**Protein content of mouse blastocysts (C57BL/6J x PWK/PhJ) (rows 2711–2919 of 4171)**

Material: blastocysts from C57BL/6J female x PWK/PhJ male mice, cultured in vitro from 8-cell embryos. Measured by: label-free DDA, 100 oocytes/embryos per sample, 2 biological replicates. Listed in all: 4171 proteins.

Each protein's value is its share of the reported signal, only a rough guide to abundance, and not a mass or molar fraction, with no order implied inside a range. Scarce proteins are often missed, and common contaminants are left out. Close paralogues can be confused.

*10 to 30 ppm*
gene_name,accession,protein_name
Aacs,Q9D2R0,Acetoacetyl-CoA synthetase
Abca3,Q8R420,Phospholipid-transporting ATPase ABCA3
Abhd6,Q8R2Y0,Monoacylglycerol lipase ABHD6
Acsl3,Q9CZW4,Fatty acid CoA ligase Acsl3
Anapc1,P53995,Anaphase-promoting complex subunit 1
Ankh,Q9JHZ2,Mineralization regulator ANKH
Anxa5,P48036,Annexin A5
Arfgef1,G3X9K3,Brefeldin A-inhibited guanine nucleotide-exchange protein 1
Arhgef1,Q61210,Rho guanine nucleotide exchange factor 1
Asf1a,Q9CQE6,Histone chaperone ASF1A
Atp11c,Q9QZW0,Phospholipid-transporting ATPase 11C
Aven,Q9D9K3,Cell death regulator Aven
Baz2a,Q91YE5,Bromodomain adjacent to zinc finger domain protein 2A
Bckdhb,Q6P3A8,"2-oxoisovalerate dehydrogenase subunit beta, mitochondrial"
Bnip3l,Q9Z2F7,BCL2/adenovirus E1B 19 kDa protein-interacting protein 3-like
Brcc3,P46737,Lys-63-specific deubiquitinase BRCC36
Bri3bp,Q8BXV2,BRI3-binding protein
Bud13,Q8R149,BUD13 homolog
Cc2d1b,Q8BRN9,Coiled-coil and C2 domain-containing protein 1B
Ccdc25,Q78PG9,Coiled-coil domain-containing protein 25
Ccdc93,Q7TQK5,Coiled-coil domain-containing protein 93
Ccnk,O88874,Cyclin-K
Cdc123,Q8CII2,Translation initiation factor eIF2 assembly protein
Cdc23,Q8BGZ4,Cell division cycle protein 23 homolog
Cdc40,Q9DC48,Pre-mRNA-processing factor 17
Cdca8,Q8BHX3,Borealin
Cdk2,P97377,Cyclin-dependent kinase 2
Cdk9,Q99J95,Cyclin-dependent kinase 9
Cdkn2aip,Q8BI72,CDKN2A-interacting protein
Chaf1a,Q9QWF0,Chromatin assembly factor 1 subunit A
Cks2,P56390,Cyclin-dependent kinases regulatory subunit 2
Cmc1,Q9CPZ8,COX assembly mitochondrial protein homolog
Cobll1,Q3UMF0,Cordon-bleu protein-like 1
Cog4,Q8R1U1,Conserved oligomeric Golgi complex subunit 4
Cog7,Q3UM29,Conserved oligomeric Golgi complex subunit 7
Commd10,Q8JZY2,COMM domain-containing protein 10
Commd4,Q9CQ02,COMM domain-containing protein 4
Comt,O88587,Catechol O-methyltransferase
Coq3,Q8BMS4,"Ubiquinone biosynthesis O-methyltransferase, mitochondrial"
Cotl1,Q9CQI6,Coactosin-like protein
Crebbp/Ep300,P45481,Histone lysine acetyltransferase CREBBP
Crnkl1,P63154,Crooked neck-like protein 1
Crym,O54983,Ketimine reductase mu-crystallin
Dcaf7,P61963,DDB1- and CUL4-associated factor 7
Dcaf8,Q8N7N5,DDB1- and CUL4-associated factor 8
Dctpp1,Q9QY93,dCTP pyrophosphatase 1
Dcun1d5,Q9CXV9,DCN1-like protein 5
Dcxr,Q91X52,L-xylulose reductase
Ddx24,Q9ESV0,ATP-dependent RNA helicase DDX24
Ddx3y,Q62095,ATP-dependent RNA helicase DDX3Y
Ddx51,Q6P9R1,ATP-dependent RNA helicase DDX51
Degs1,O09005,Sphingolipid delta(4)-desaturase DES1
Dnajc19,Q9CQV7,Mitochondrial import inner membrane translocase subunit TIM14
Dpm3,Q9D1Q4,Dolichol-phosphate mannosyltransferase subunit 3
Elp3,Q9CZX0,Elongator complex protein 3
Enoph1,Q8BGB7,Enolase-phosphatase E1
Ermp1,Q3UVK0,Endoplasmic reticulum metallopeptidase 1
Exosc1,Q9DAA6,Exosome complex component CSL4
Eya3,P97480,Protein phosphatase EYA3
Fam114a2,Q8VE88,Protein FAM114A2
Fnbp4,Q6ZQ03,Formin-binding protein 4
Gatd1,Q8BFQ8,Glutamine amidotransferase-like class 1 domain-containing protein 1
Gch1,Q05915,GTP cyclohydrolase 1
Gga3,Q8BMI3,ADP-ribosylation factor-binding protein GGA3
Gkap1,Q9JMB0,G kinase-anchoring protein 1
Gltp,Q9JL62,Glycolipid transfer protein
Gng5,Q80SZ7,Guanine nucleotide-binding protein G(I)/G(S)/G(O) subunit gamma-5
Gnl1,P36916,Guanine nucleotide-binding protein-like 1
Golga4,Q91VW5,Golgin subfamily A member 4
Grcc10,O35127,Protein C10
Guk1,Q64520,Guanylate kinase
Hacd3,Q8K2C9,Very-long-chain (3R)-3-hydroxyacyl-CoA dehydratase 3
Hccs,P53702,Holocytochrome c-type synthase
Hdhd5,Q91WM2,Haloacid dehalogenase-like hydrolase domain-containing 5
Hsbp1,Q9CQZ1,Heat shock factor-binding protein 1
Hsd17b8,P50171,(3R)-3-hydroxyacyl-CoA dehydrogenase
Hspa1b,P17879,Heat shock 70 kDa protein 1B
Hspa4l,P48722,Heat shock 70 kDa protein 4L
Hspb1,P14602,Heat shock protein beta-1
Htt,P42859,Huntingtin
Ints14,Q8R3P6,Integrator complex subunit 14
Ints6,Q6PCM2,Integrator complex subunit 6
Ints8,Q80V86,Integrator complex subunit 8
Ipo8,Q7TMY7,Importin-8
Isca1,Q9D924,"Iron-sulfur cluster assembly 1 homolog, mitochondrial"
Iscu,Q9D7P6,Iron-sulfur cluster assembly enzyme ISCU
Iws1,Q8C1D8,Protein IWS1 homolog
Kntc1,Q8C3Y4,Kinetochore-associated protein 1
Lhpp,Q9D7I5,Phospholysine phosphohistidine inorganic pyrophosphate phosphatase
Lpcat4,Q6NVG1,Lysophospholipid acyltransferase LPCAT4
Lrrc57,Q9D1G5,Leucine-rich repeat-containing protein 57
Luzp1,Q8R4U7,Leucine zipper protein 1
Med1,Q925J9,Mediator of RNA polymerase II transcription subunit 1
Med17,Q8VCD5,Mediator of RNA polymerase II transcription subunit 17
Med28,Q920D3,Mediator of RNA polymerase II transcription subunit 28
Mocs3,A2BDX3,Adenylyltransferase and sulfurtransferase MOCS3
Mrpl10,Q3TBW2,Large ribosomal subunit protein uL10m
Mrpl38,Q8K2M0,Large ribosomal subunit protein mL38
Mrpl4,Q9DCU6,Large ribosomal subunit protein uL4m
Mrpl44,Q9CY73,Large ribosomal subunit protein mL44
Mrpl53,Q9D1H8,Large ribosomal subunit protein mL53
Mrpl58,Q8R035,Large ribosomal subunit protein mL62
Mrps17,Q9CQE3,Small ribosomal subunit protein uS17m
Mrps18b,Q99N84,Small ribosomal subunit protein mS40
Mrps2,Q924T2,Small ribosomal subunit protein uS2m
Mrps25,Q9D125,Small ribosomal subunit protein mS25
Mtarc2,Q922Q1,Mitochondrial amidoxime reducing component 2
Mthfd2,P18155,"Bifunctional methylenetetrahydrofolate dehydrogenase/cyclohydrolase, mitochondrial"
Mtr,A6H5Y3,Methionine synthase
Natd1,Q9DBW3,Protein NATD1
Ndufc2,Q9CQ54,NADH dehydrogenase [ubiquinone] 1 subunit C2
Ndufs8,Q8K3J1,"NADH dehydrogenase [ubiquinone] iron-sulfur protein 8, mitochondrial"
Nedd8,P29595,Ubiquitin-like protein NEDD8
Nelfa,Q8BG30,Negative elongation factor A
Ngdn,Q9DB96,Neuroguidin
Nlrp4c,Q3TKR3,"NACHT, LRR and PYD domains-containing protein 4C"
Nt5c2,Q3V1L4,Cytosolic purine 5'-nucleotidase
Nubp2,Q9R061,Cytosolic Fe-S cluster assembly factor NUBP2
Nudt7,Q99P30,Peroxisomal coenzyme A diphosphatase NUDT7
Osbpl1a,Q91XL9,Oxysterol-binding protein-related protein 1
Osbpl9,A2A8Z1,Oxysterol-binding protein-related protein 9
P4ha2,Q60716,Prolyl 4-hydroxylase subunit alpha-2
Pard3,Q99NH2,Partitioning defective 3 homolog
Parp4,E9PYK3,Protein mono-ADP-ribosyltransferase PARP4
Pcyox1,Q9CQF9,Prenylcysteine oxidase 1
Pex5,O09012,Peroxisomal targeting signal 1 receptor
Pgm3,Q9CYR6,Phosphoacetylglucosamine mutase
Plk1,Q07832,Serine/threonine-protein kinase PLK1
Plod1,Q9R0E2,"Procollagen-lysine,2-oxoglutarate 5-dioxygenase 1"
Pmvk,Q9D1G2,Phosphomevalonate kinase
Polr1h,Q791N7,DNA-directed RNA polymerase I subunit RPA12
Ppil2,Q9D787,RING-type E3 ubiquitin-protein ligase PPIL2
Ppil3,Q9D6L8,Peptidyl-prolyl cis-trans isomerase-like 3
Ppp1r11,Q8K1L5,E3 ubiquitin-protein ligase PPP1R11
Ppp2r1b,Q7TNP2,Serine/threonine-protein phosphatase 2A 65 kDa regulatory subunit A beta isoform
Ppwd1,Q8CEC6,Peptidylprolyl isomerase domain and WD repeat-containing protein 1
Prim1,P20664,DNA primase small subunit
Prkaa1,Q5EG47,5'-AMP-activated protein kinase catalytic subunit alpha-1
Prkaca,P05132,cAMP-dependent protein kinase catalytic subunit alpha
Prkag1,O54950,5'-AMP-activated protein kinase subunit gamma-1
Prmt6,Q6NZB1,Protein arginine N-methyltransferase 6
Prpf38a,Q4FK66,Pre-mRNA-splicing factor 38A
Ptprf,A2A8L5,Receptor-type tyrosine-protein phosphatase F
Rab11fip1,Q9D620,Rab11 family-interacting protein 1
Rab35,Q6PHN9,Ras-related protein Rab-35
Rab3il1,Q8VDV3,Guanine nucleotide exchange factor for Rab-3A
Rab4a,P56371,Ras-related protein Rab-4A
Rad54l2,Q99NG0,Helicase ARIP4
Rars2,Q3U186,"Probable arginine--tRNA ligase, mitochondrial"
Rbm7,Q9CQT2,RNA-binding protein 7
Rfc1,P35601,Replication factor C subunit 1
Riox1,Q9JJF3,Ribosomal oxygenase 1
Rock2,P70336,Rho-associated protein kinase 2
Rpp38,Q80UU2,Ribonuclease P protein subunit p38
Rtf1,A2AQ19,RNA polymerase-associated protein RTF1 homolog
Rtn4ip1,Q924D0,"NAD(P)H oxidoreductase RTN4IP1, mitochondrial"
Safb2,Q80YR5,Scaffold attachment factor B2
Sdhaf2,Q8C6I2,"Succinate dehydrogenase assembly factor 2, mitochondrial"
Shc1,P98083,SHC-transforming protein 1
Shcbp1,Q9Z179,SHC SH2 domain-binding protein 1
Sirt1,Q923E4,NAD-dependent protein deacetylase sirtuin-1
Slc29a1,Q9JIM1,Equilibrative nucleoside transporter 1
Slc7a5,Q9Z127,Large neutral amino acids transporter small subunit 1
Slc7a6os,Q7TPE5,Probable RNA polymerase II nuclear localization protein SLC7A6OS
Slk,O54988,STE20-like serine/threonine-protein kinase
Smpdl3b,P58242,Acid sphingomyelinase-like phosphodiesterase 3b
Snap29,Q9ERB0,Synaptosomal-associated protein 29
Snap47,Q8R570,Synaptosomal-associated protein 47
Spats2,Q8K1N4,Spermatogenesis-associated serine-rich protein 2
Sptlc1,O35704,Serine palmitoyltransferase 1
Sqstm1,Q64337,Sequestosome-1
Syap1,Q9D5V6,Synapse-associated protein 1
Synj2bp,Q9D6K5,Synaptojanin-2-binding protein
Tacc2,Q9JJG0,Transforming acidic coiled-coil-containing protein 2
Tdrd3,Q91W18,Tudor domain-containing protein 3
Thoc5,Q8BKT7,THO complex subunit 5 homolog
Timeless,Q9R1X4,Protein timeless homolog
Timm17a,Q9Z0V8,Mitochondrial import inner membrane translocase subunit Tim17-A
Tma16,Q9CR02,Translation machinery-associated protein 16
Tma7,Q8K003,Translation machinery-associated protein 7
Tmem87a,Q8BXN9,Transmembrane protein 87A
Tmx3,Q8BXZ1,Protein disulfide-isomerase TMX3
Tor1aip1,Q921T2,Torsin-1A-interacting protein 1
Tpp1,O89023,Tripeptidyl-peptidase 1
Tsr1,Q5SWD9,Pre-rRNA-processing protein TSR1 homolog
Ttc5,Q99LG4,Tetratricopeptide repeat protein 5
Txnl4a,P83877,Thioredoxin-like protein 4A
Ubac1,Q8VDI7,Ubiquitin-associated domain-containing protein 1
Ube2z,Q3UE37,Ubiquitin-conjugating enzyme E2 Z
Ubl5,Q9EPV8,Ubiquitin-like protein 5
Ubr3,Q5U430,E3 ubiquitin-protein ligase UBR3
Uevld,Q3U1V6,Ubiquitin-conjugating enzyme E2 variant 3
Use1,Q9CQ56,Vesicle transport protein USE1
Usp46/Usp12,P62069,Ubiquitin carboxyl-terminal hydrolase 46
Uvrag,Q8K245,UV radiation resistance-associated protein
Vipas39,Q8BGQ1,Spermatogenesis-defective protein 39 homolog
Vma22,Q8VE99,Vacuolar ATPase assembly protein VMA22
Vps25,Q9CQ80,Vacuolar protein-sorting-associated protein 25
Wasf2,Q8BH43,Actin-binding protein WASF2
Washc4,Q3UMB9,WASH complex subunit 4
Wdr11,Q8K1X1,WD repeat-containing protein 11
Wdr4,Q9EP82,tRNA (guanine-N(7)-)-methyltransferase non-catalytic subunit WDR4
Xpnpep3,B7ZMP1,Xaa-Pro aminopeptidase 3
Ythdc1,E9Q5K9,YTH domain-containing protein 1
Zc3hc1,Q80YV2,Zinc finger C3HC-type protein 1
Zfpl1,Q9DB43,Zinc finger protein-like 1
Zng1,Q8VEH6,Zinc-regulated GTPase metalloprotein activator 1
Znhit6,Q3UFB2,Box C/D snoRNA protein 1
Zwilch,Q8R060,Protein zwilch homolog